# atpH ATP synthase subunit delta in Pseudomonas aeruginosa

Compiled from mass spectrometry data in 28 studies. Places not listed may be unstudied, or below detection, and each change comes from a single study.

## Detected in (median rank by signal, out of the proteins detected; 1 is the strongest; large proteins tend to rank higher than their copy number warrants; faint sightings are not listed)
  intracellular in epithelial cells (Pseudomonas aeruginosa with Homo sapiens) | no. 180 of 4200 (1 study)
  cultured cells | no. 350 of 2600 (21 studies, middle half 200 to 500)
  cultured cells (Pseudomonas aeruginosa with Pseudomonas phage WCHPA-P1) | no. 570 of 3400 (1 study)
  cultured cells (Pseudomonas aeruginosa with Pseudomonas phage phiKZ) | no. 820 of 3000 (2 studies, 170 to 1500)

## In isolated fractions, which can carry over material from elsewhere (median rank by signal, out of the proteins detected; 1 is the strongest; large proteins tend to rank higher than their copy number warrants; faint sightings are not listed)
  cultured cells, membranes | no. 66 of 3600 (1 study)
  cultured cells, soluble fraction | no. 240 of 2200 (1 study)
  cultured cells, extracellular vesicles | no. 380 of 1800 (1 study)

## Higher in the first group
  Pseudomonas aeruginosa PA14 cultures | SsoPox W263I lactonase vs inactive SsoPox 5A8 | 1.7-fold (n=4)
  Pseudomonas aeruginosa clinical isolate LESB58 grown in cation-adjusted Mueller-Hinton broth | carbenicillin (4 h) vs untreated 4 h control | 1.8-fold (n=4)

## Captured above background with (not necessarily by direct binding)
  probe-labelled, biotin-enriched proteins from Pseudomonas aeruginosa PAO1 cells | heme probe IW02 vs DMSO | 2.1-fold (n=4)
  probe-labelled, biotin-enriched proteins from Pseudomonas aeruginosa PAO1 cells | heme probe IW28 vs DMSO | 2-fold (n=4)